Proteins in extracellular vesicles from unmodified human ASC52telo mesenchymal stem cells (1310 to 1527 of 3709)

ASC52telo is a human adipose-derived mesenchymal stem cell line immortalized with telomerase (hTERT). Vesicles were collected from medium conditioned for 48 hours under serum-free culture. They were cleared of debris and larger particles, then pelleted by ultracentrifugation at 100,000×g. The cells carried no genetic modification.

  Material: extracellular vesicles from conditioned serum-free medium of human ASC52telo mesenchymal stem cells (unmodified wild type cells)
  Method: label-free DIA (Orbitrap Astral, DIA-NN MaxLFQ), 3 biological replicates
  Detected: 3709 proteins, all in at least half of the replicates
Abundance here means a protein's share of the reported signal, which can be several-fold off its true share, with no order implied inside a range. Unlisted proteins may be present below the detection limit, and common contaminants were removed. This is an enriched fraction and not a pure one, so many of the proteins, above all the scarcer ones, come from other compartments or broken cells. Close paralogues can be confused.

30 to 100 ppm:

| Gene name | Accession |
| --- | --- |
| ACBD3 | Q9H3P7 |
| ACTL6A | O96019 |
| ADA | P00813 |
| ADD3 | Q9UEY8 |
| ADK | P55263 |
| AGA | P20933 |
| ANGPTL1 | O95841 |
| AOC1 | P19801 |
| APEH | P13798 |
| ARHGAP1 | Q07960 |
| ASAH1 | Q13510 |
| ASH2L | Q9UBL3 |
| ASS1 | P00966 |
| ATOX1 | O00244 |
| ATP6V1B2 | P21281 |
| ATXN2L | Q8WWM7 |
| BDNF | P23560 |
| BICD2 | Q8TD16 |
| BLVRB | P30043 |
| BROX | Q5VW32 |
| BTF3 | P20290 |
| CAP2 | P40123 |
| CAPG | P40121 |
| CASP3 | P42574 |
| CCDC124 | Q96CT7 |
| CD46 | P15529 |
| CEMIP2 | Q9UHN6 |
| CETN2 | P41208 |
| CHMP3 | Q9Y3E7 |
| CHMP4B | Q9H444 |
| CHST14 | Q8NCH0 |
| CMPK1 | P30085 |
| CNDP2 | Q96KP4 |
| CNP | P09543 |
| CNPY4 | Q8N129 |
| COL18A1 | P39060 |
| COPS5 | Q92905 |
| COPS7A | Q9UBW8 |
| CPSF2 | Q9P2I0 |
| CRIM1 | Q9NZV1 |
| CUL1 | Q13616 |
| CUL3 | Q13618 |
| CYBRD1 | Q53TN4 |
| DCBLD1 | Q8N8Z6 |
| DCBLD2 | Q96PD2 |
| DDAH1 | O94760 |
| DNAJA1 | P31689 |
| DNASE1L1 | P49184 |
| DYNC1LI1 | Q9Y6G9 |
| ECE1 | P42892 |
| EFNA5 | P52803 |
| EGFR | P00533 |
| EIF3M | Q7L2H7 |
| EIF4A2 | Q14240 |
| EIF4E | P06730 |
| EPDR1 | Q9UM22 |
| ERO1A | Q96HE7 |
| ESM1 | Q9NQ30 |
| EXOC4 | Q96A65 |
| F11 | P03951 |
| FAH | P16930 |
| FARSA | Q9Y285 |
| FLT3/PDGFRA | P36888 |
| FSTL3 | O95633 |
| FUBP1 | Q96AE4 |
| FUT8 | Q9BYC5 |
| GALNS | P34059 |
| GART | P22102 |
| GDF6 | Q6KF10 |
| GNAI3 | P08754 |
| GNPDA1 | P46926 |
| GPS1 | Q13098 |
| GRB2 | P62993 |
| H2BC26/H2BK1 | Q8N257 |
| HADH | Q16836 |
| HDAC2 | Q92769 |
| HEG1 | Q9ULI3 |
| HERC4 | Q5GLZ8 |
| HMGN4 | O00479 |
| HNRNPUL2 | Q1KMD3 |
| HPRT1 | P00492 |
| HSD17B4 | P51659 |
| HSPA13 | P48723 |
| HTRA3 | P83110 |
| IGFBP2 | P18065 |
| ITM2B | Q9Y287 |
| KANK2 | Q63ZY3 |
| KPNA2 | P52292 |
| LECT2 | O14960 |
| LIMS1 | P48059 |
| LPP | Q93052 |
| LRBA | P50851 |
| LRPAP1 | P30533 |
| MAPK1 | P28482 |
| MAT2B | Q9NZL9 |
| MCM2 | P49736 |
| MCM4 | P33991 |
| MCTS1/MCTS2 | Q9ULC4 |
| MDGA1 | Q8NFP4 |
| MEGF8 | Q7Z7M0 |
| MGAT2 | Q10469 |
| MGAT5 | Q09328 |
| MIA3 | Q5JRA6 |
| MMUT | P22033 |
| MOB4 | Q9Y3A3 |
| MTDH | Q86UE4 |
| MYO1B | O43795 |
| NAA16/NAA15 | Q6N069 |
| NAA25 | Q14CX7 |
| NAGK | Q9UJ70 |
| NCKAP1 | Q9Y2A7 |
| NDNF | Q8TB73 |
| NDRG1 | Q92597 |
| NEDD4/NEDD4L | P46934 |
| NEU1 | Q99519 |
| NEXN | Q0ZGT2 |
| NUDT5 | Q9UKK9 |
| OGN | P20774 |
| OSTF1 | Q92882 |
| PAIP1 | Q9H074 |
| PAPSS2 | O95340 |
| PARP1 | P09874 |
| PCCA | P05165 |
| PDIA5 | Q14554 |
| PFDN2 | Q9UHV9 |
| PGLS | O95336 |
| PGM3 | O95394 |
| PHB1 | P35232 |
| PITPNB | P48739 |
| PLA2G15 | Q8NCC3 |
| PLCB3 | Q01970 |
| PLEKHB2 | Q96CS7 |
| PLRG1 | O43660 |
| PLXNB2 | O15031 |
| POFUT2 | Q9Y2G5 |
| POGLUT3 | Q7Z4H8 |
| POLE3 | Q9NRF9 |
| POTEB2/POTEA/POTEM/… | H3BUK9 |
| PPIC | P45877 |
| PPIL1 | Q9Y3C6 |
| PPP1R2 | P41236 |
| PPP2R2A | P63151 |
| PRKACA | P17612 |
| PRPS2/PRPS1 | P11908 |
| PSAT1 | Q9Y617 |
| PSIP1 | O75475 |
| PSMD5 | Q16401 |
| QARS1 | P47897 |
| RAB1C/RAB1B | Q92928 |
| RAET1G/ULBP2/RAET1L | Q6H3X3 |
| RPA2 | P15927 |
| RPL14 | P50914 |
| RPL18 | Q07020 |
| RPL24 | P83731 |
| RPL31 | P62899 |
| RPL36A/RPL36AL | P83881 |
| RPL4 | P36578 |
| RPN1 | P04843 |
| RPS17 | P08708 |
| RRAS2 | P62070 |
| RSL1D1 | O76021 |
| RTCB | Q9Y3I0 |
| RWDD1 | Q9H446 |
| SAR1A | Q9NR31 |
| SBSPON | Q8IVN8 |
| SDF2L1 | Q9HCN8 |
| SERINC1 | Q9NRX5 |
| SF3A3 | Q12874 |
| SF3B2 | Q13435 |
| SKIC8 | Q9GZS3 |
| SLC16A1 | P53985 |
| SLC2A14/SLC2A3 | Q8TDB8 |
| SMAP | O00193 |
| SNX1 | Q13596 |
| SNX18 | Q96RF0 |
| SNX3 | O60493 |
| SNX9 | Q9Y5X1 |
| SORD | Q00796 |
| SPAG9 | O60271 |
| SQSTM1 | Q13501 |
| SRRT | Q9BXP5 |
| STAM2 | O75886 |
| STX7 | O15400 |
| SUPT16H | Q9Y5B9 |
| SURF4 | O15260 |
| SWAP70 | Q9UH65 |
| TCEA2/TCEA1 | Q15560 |
| TCEAL3 | Q969E4 |
| TCERG1 | O14776 |
| TCN2 | P20062 |
| TGOLN2 | O43493 |
| THBS4 | P35443 |
| TINAGL1 | Q9GZM7 |
| TMPO | P42166 |
| TNKS1BP1 | Q9C0C2 |
| TNPO3 | Q9Y5L0 |
| TPBG | Q13641 |
| TRIP10 | Q15642 |
| TSPAN14 | Q8NG11 |
| TSPAN5 | P62079 |
| TXNL4A | P83876 |
| UBA6 | A0AVT1 |
| UBE2K | P61086 |
| UBLCP1 | Q8WVY7 |
| UBXN4 | Q92575 |
| UROD | P06132 |
| USP5 | P45974 |
| VBP1 | P61758 |
| VPS37C | A5D8V6 |
| VPS4A | Q9UN37 |
| VTA1 | Q9NP79 |
| WARS1 | P23381 |
| WASF2 | Q9Y6W5 |
| WDR5 | P61964 |
| WDR77 | Q9BQA1 |
| XPO7 | Q9UIA9 |
| XPOT | O43592 |
| YKT6 | O15498 |